Title: Mus musculus Ldb3 – LIM domain-binding protein 3

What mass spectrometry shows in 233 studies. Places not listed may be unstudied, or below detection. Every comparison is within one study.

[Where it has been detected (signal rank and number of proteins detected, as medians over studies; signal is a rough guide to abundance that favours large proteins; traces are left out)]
• quadriceps muscle | no. 37 of 3100 (3 studies, 34 to 94)
• soleus muscle | no. 37 of 2700 (9 studies, middle half 36 to 50)
• gastrocnemius muscle | no. 41 of 2300 (8 studies, middle half 32 to 50)
• right atrium | no. 64 of 5500 (2 studies, 61 to 68)
• skeletal muscle | no. 50 of 3200 (17 studies, middle half 45 to 57)
• left atrium | no. 68 of 5300 (2 studies, 58 to 79)
• muscle | no. 59 of 3500 (3 studies, 51 to 59)
• rectus femoris muscle | no. 52 of 2700 (1 study)
• muscle-tendon junction | no. 62 of 3400 (1 study)
• left ventricle | no. 74 of 4600 (7 studies, 66 to 110)
• skeletal muscle fibers | no. 43 of 1500 (3 studies, 14 to 74)
• tibialis anterior muscle | no. 50 of 1900 (4 studies, 46 to 93)
• triceps brachii muscle | no. 58 of 2000 (1 study)
• right ventricle | no. 92 of 4800 (4 studies, 74 to 110)
• plantaris muscle | no. 23 of 300 (1 study)
• heart infarct border zone | no. 85 of 2900 (1 study)
• heart | no. 94 of 3300 (40 studies, middle half 77 to 120)
• diaphragm | no. 130 of 6100 (1 study)
• extensor digitorum longus muscle | no. 140 of 3400 (2 studies, 60 to 220)
• heart left ventricle | no. 120 of 2500 (8 studies, middle half 82 to 210)
• cardiac outflow tract | no. 220 of 6200 (1 study)
• aortic root | no. 170 of 2400 (1 study)
• cardiomyocytes | no. 140 of 1600 (4 studies, 96 to 180)
• intestinal smooth muscle | no. 140 of 960 (1 study)
• thoracic aorta | no. 310 of 4400 (2 studies, 280 to 340)
• embryonic heart ventricle | no. 110 of 500 (1 study)
• flexor digitorum brevis muscle | no. 230 of 1700 (1 study)
• aorta | no. 350 of 2800 (6 studies, 270 to 460)
• forepaw | no. 430 of 3500 (1 study)
• back skin | no. 450 of 3600 (1 study)
• aortic arch | no. 350 of 1900 (2 studies, 320 to 380)
• small mesenteric artery | no. 260 of 1100 (1 study)
• middle cerebral artery | no. 280 of 1100 (1 study)
• tendon | no. 530 of 3000 (2 studies, 160 to 900)
• intestinal villus | no. 350 of 1000 (1 study)
• neuroblastoma tumor | no. 1100 of 8200 (2 studies, 750 to 1400)
• intestinal crypt (Paneth cell-enriched) | no. 380 of 1000 (1 study)
• colon (Mus musculus with Citrobacter rodentium) | no. 990 of 4700 (1 study)
• circle of Willis | no. 950 of 4000 (1 study)
• superior mesenteric artery | no. 770 of 2400 (1 study)
• brown adipose tissue | no. 1000 of 4300 (11 studies, middle half 980 to 1800)
• intestine | no. 1300 of 6000 (4 studies, 1200 to 1800)
• bone marrow | no. 1400 of 6200 (3 studies, 790 to 1400)
• large intestine | no. 1500 of 7300 (1 study)
• C2C12 myotubes | no. 1100 of 3700 (4 studies, 740 to 1600)
• urine | no. 840 of 2000 (1 study)
• cecal submucosal edema | no. 860 of 2100 (1 study)
• blood plasma | no. 940 of 2400 (1 study)
• small intestine | no. 1500 of 6000 (2 studies)
• stomach | no. 1700 of 7400 (2 studies)
• glomeruli | no. 2000 of 9700 (1 study)
• pelvis | no. 1600 of 6100 (1 study)
• lung | no. 1500 of 5400 (14 studies, middle half 1200 to 2600)
• skin | no. 1100 of 2600 (4 studies, 370 to 1800)
• cecum | no. 1400 of 4200 (1 study)
• glomerulus | no. 1900 of 7400 (2 studies, 1800 to 2100)
• sciatic nerve | no. 1800 of 6400 (5 studies, 460 to 2400)
• jejunum | no. 1700 of 5400 (3 studies, 1100 to 1800)
• muscle stem cells | no. 1900 of 5900 (2 studies, 1200 to 2600)
• epididymal white adipose tissue | no. 1900 of 5500 (4 studies, 1700 to 4400)
• forearm bone | no. 2000 of 6400 (1 study)
• subcutaneous white adipose tissue | no. 2100 of 6100 (3 studies, 1200 to 3800)
• prostate | no. 1500 of 3100 (2 studies, 860 to 2100)
• ileum | no. 2100 of 6100 (1 study)
• primary myoblasts | no. 2100 of 5000 (2 studies, 1300 to 2800)
• ear dermis | no. 1300 of 2000 (1 study)
• colon | no. 1900 of 3900 (9 studies, middle half 1700 to 2300)
• dorsal root ganglion | no. 2900 of 7500 (2 studies, 1400 to 4400)
• mammary xenograft tumor (Homo sapiens with Mus musculus) | no. 3100 of 8100 (1 study)
• adipose tissue | no. 2900 of 6500 (1 study)
• visceral adipose tissue | no. 3000 of 6400 (2 studies, 1200 to 4700)
• peripheral nerve | no. 2100 of 2900 (1 study)
• forebrain | no. 3300 of 7600 (1 study)
• small intestine epithelium | no. 2500 of 4200 (2 studies, 1800 to 3200)
• embryonic fibroblasts | no. 3200 of 6800 (5 studies, 320 to 4500)
• distal colon | no. 3100 of 6000 (1 study)
• lung tumor | no. 2700 of 4400 (1 study)
• subcutaneous adipose tissue | no. 3700 of 8700 (1 study)
• intestinal crypts | no. 2700 of 4100 (1 study)
• kidney | no. 3900 of 7700 (4 studies, 3300 to 6000)
• proximal colon | no. 3500 of 5900 (1 study)
• brain endothelial cells | no. 3600 of 5500 (3 studies, 3000 to 4800)
• C2C12 cells | no. 3800 of 6100 (2 studies, 3000 to 4700)
• colon epithelial cells | no. 4300 of 7300 (2 studies, 3700 to 4900)
• podocytes | no. 4700 of 7400 (1 study)
• kidney glomerulus | no. 5400 of 8800 (1 study)
• spleen | no. 5400 of 8200 (2 studies, 5200 to 5500)
• retina | no. 5300 of 7700 (1 study)
• brain | no. 6700 of 9900 (1 study)

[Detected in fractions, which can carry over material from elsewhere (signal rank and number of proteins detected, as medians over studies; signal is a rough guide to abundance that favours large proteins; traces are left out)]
• skeletal muscle, insoluble fraction | no. 18 of 1800 (1 study)
• skeletal muscle, soluble fraction | no. 53 of 3100 (1 study)
• skeletal muscle, myofibrillar fraction | no. 32 of 1100 (1 study)
• triceps brachii muscle, myofibrillar fraction | no. 34 of 460 (1 study)
• triceps brachii muscle, soluble fraction | no. 64 of 720 (1 study)
• heart, decellularized extracellular matrix | no. 130 of 2600 (1 study)
• skeletal muscle, cytosol | no. 120 of 1500 (1 study)
• heart left ventricle, soluble fraction | no. 200 of 3800 (1 study)
• gastrocnemius muscle, soluble fraction | no. 260 of 4300 (1 study)
• brain and spinal cord, myelin | no. 270 of 4400 (1 study)
• heart, membranes | no. 320 of 3800 (2 studies, 66 to 580)
• heart, mitochondria | no. 300 of 1600 (4 studies, 210 to 600)
• skeletal muscle, integral membranes | no. 270 of 1100 (1 study)
• primary myoblasts, cytoplasm | no. 510 of 3800 (1 study)
• lung, nuclear extract | no. 930 of 7400 (1 study)
• brown adipose tissue, mitochondria | no. 800 of 4300 (1 study)

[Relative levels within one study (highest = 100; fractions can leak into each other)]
• skeletal muscle 100, heart 88, lung 38, kidney 38, down to cerebellum 26
• skeletal muscle 100, muscle-tendon junction 76, tendon 20
• skeletal muscle 100, heart 47, bone marrow 1, large intestine 1, down to brain 1
• paw skin 100, sciatic nerve 80, dorsal root ganglion 2, dorsal spinal cord 2

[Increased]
• EpCAM+ colonic epithelial cells sorted from distal colon of C57BL/6 mice; C. rodentium-attached vs non-attached cells, wild-type infection at 6 dpi: 1.9-fold (n=3)
• primary myoblasts isolated from mouse gastrocnemius muscle and expanded in culture; ERK inhibitor (24 h) vs DMSO: 20-fold (n=3)
• spleen of C57BL/6J mice; 8 weeks vs 4 weeks of age: 1.6-fold (n=10)

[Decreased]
• aorta arch of adult male Ldlr-/- mice; high-fat diet vs normal chow diet: 1.7-fold (n=5)
• aorta of Ldlr-deficient mice; high-fat diet vs regular chow diet, 6 months: 2.9-fold (n=4)
• aortic arch of 10-week-old mice (formalin-fixed, paraffin-embedded); LmnaG609G/G609G progeria (Mmp13+/+) vs wild type: 1.5-fold (n=5)
• C2C12 mouse myotubes; sorafenib vs DMSO: 3.4-fold (n=3)
• decellularized extracellular matrix of colon from mice; DSS colitis day 10 vs healthy: 2-fold (n=5)
• gastrocnemius muscle of adult male mice; COX10 knockout vs wild type: 1.5-fold (n=3)
• ultrapure mitochondria isolated from hearts of 17-week-old mice; Ssbp1 knockout vs control: 3.1-fold (n=5)
• heart tissue of mice; heterozygous Chchd10 mutant knock-in vs wild type: 1.8-fold (n=4)
• Percoll-purified mitochondria from hearts of mice; Polrmt knockout vs control: 1.7-fold (n=9)
• Percoll-purified mitochondria from hearts of mice; Lrpprc knockout vs control: 4.4-fold (n=3)
• heart tissue of mice; Barth syndrome model vs wild type, both given solvent: 1.9-fold (n=3)
• lung of adult C57BL/6J mice; Adh5 knockout vs wild type, both bleomycin-treated: 1.3-fold (n=3)
• right ventricle of mice; Pkp2 conditional knockout vs control: 1.4-fold (n=5)

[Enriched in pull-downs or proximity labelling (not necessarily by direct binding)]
• anti-His pull-downs of His-RHOT1 and His-RHOT2 from mouse left ventricle lysate vs anti-His pull-downs of His-GFP from mouse left ventricle lysate; RHOT1/RHOT2 pull-down vs GFP alone: 9-fold (n=3)

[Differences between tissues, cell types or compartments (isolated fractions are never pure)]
• laser-capture microdissected regions of mouse small intestine; crypt region (Paneth cell-enriched) vs smooth muscle: 2.9-fold lower (n=3)
• Mus musculus nuclear extract; kidney vs liver, ZT4: quantified only in Kidney ZT4 (n=3)
• heart tissue of mice; left atrium vs left ventricle: 1.6-fold lower (n=3)
• Mus musculus nuclear extract; lung vs liver, ZT10: 4.5-fold higher (n=3)
• myosin-heavy-chain-immunolabeled, laser-microdissected skeletal muscle fibers from soleus and tibialis anterior of wild-type mice; type IIx vs type I fibers: 1.6-fold lower (n=13)
• Mus musculus; epithelial cell-enriched fraction vs whole jejunum tissue: 2.2-fold lower (n=9)
• soleus muscle of mice, dissected into parts; tendon vs central muscle: 5-fold lower (n=4)
• soleus muscle of mice, dissected into parts; tendon vs muscle-tendon junction: 4.5-fold lower (n=4)

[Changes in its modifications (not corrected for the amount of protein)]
• S123 phosphorylation (Q9JKS4): mouse 3T3-L1 adipocytes differentiated in culture; dexamethasone vs untreated, both insulin-stimulated: 2.8-fold lower (n=4)
• S123 phosphorylation (Q9JKS4): mouse 3T3-L1 adipocytes differentiated in culture; dexamethasone vs untreated, both unstimulated: 3-fold lower (n=4)
• S123 phosphorylation (Q9JKS4): ULK1/ULK2 double knockout mouse embryonic fibroblasts; human ULK1 re-expression vs vector control, both starved in HBSS: 2-fold lower (n=5)
• S179 phosphorylation (Q9JKS4): mouse 3T3-L1 adipocytes differentiated in culture; insulin (100 nM, 10 min) vs no insulin, in control cells: 2.1-fold higher (n=6)
• S179 phosphorylation (Q9JKS4): mouse 3T3-L1 adipocytes differentiated in culture; insulin (100 nM, 10 min) vs no insulin, in dexamethasone-treated cells: 2.2-fold higher (n=4)
• S179 phosphorylation (Q9JKS4): mouse 3T3-L1 adipocytes differentiated in culture; insulin (100 nM, 10 min) vs no insulin, in TNF-treated cells: 1.6-fold higher (n=4)
• S179 phosphorylation (Q9JKS4): mouse 3T3-L1 adipocytes differentiated in culture; insulin (100 nM, 10 min) vs no insulin, in MPQ-treated cells: 2-fold higher (n=4); this study has 4 more such comparisons
• S220 phosphorylation (Q9JKS4): left ventricle tissue of adult mice; enalapril and metoprolol vs saline, in sham-operated mice: 4.5-fold lower (n=6)
• T119 phosphorylation (Q9JKS4): mouse 3T3-L1 adipocytes differentiated in culture; dexamethasone vs untreated, both insulin-stimulated: 2-fold lower (n=4)
• T119 phosphorylation (Q9JKS4): ULK1/ULK2 double knockout mouse embryonic fibroblasts; HBSS starvation (1 h) vs fed DMEM, in ULK1-re-expressing cells: 2-fold higher (n=5)